## Rattus norvegicus Bfar Bifunctional apoptosis regulator

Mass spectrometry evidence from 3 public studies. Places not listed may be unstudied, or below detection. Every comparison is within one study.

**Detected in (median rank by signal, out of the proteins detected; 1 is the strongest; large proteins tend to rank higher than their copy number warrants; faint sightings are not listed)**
- INS-1E cells; #2500 of 10000 (1 study)

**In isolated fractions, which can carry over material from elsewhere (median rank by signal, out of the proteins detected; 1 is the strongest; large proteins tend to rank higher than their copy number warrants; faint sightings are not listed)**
- INS-1E cells, membranes; #1200 of 9300 (1 study)
- L6 myoblasts, membranes; #1700 of 6200 (1 study)

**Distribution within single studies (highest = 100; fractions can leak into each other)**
- fractions of INS-1E cells: membranes 100, whole 39, nucleus 22

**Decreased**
- thapsigargin 200 nM (16 h) vs untreated [rat INS-1E insulinoma cells]: 1.4× (n=2)
- thapsigargin 200 nM (24 h) vs untreated [rat INS-1E insulinoma cells]: 1.7× (n=2)
- 3 days of differentiation vs undifferentiated myoblasts [membrane-enriched fraction of rat L6 myoblast cell line differentiated into myotubes]: 1.4× (n=3)
- 7-day myotubes vs undifferentiated myoblasts [membrane-enriched fraction of rat L6 myoblast cell line differentiated into myotubes]: 2.1× (n=3)

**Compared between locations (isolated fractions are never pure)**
- membrane fraction vs total lysate [Rattus norvegicus INS-1E cells]: 2× higher (n=3)
- nucleus vs total lysate [Rattus norvegicus INS-1E cells]: 1.8× lower (n=3)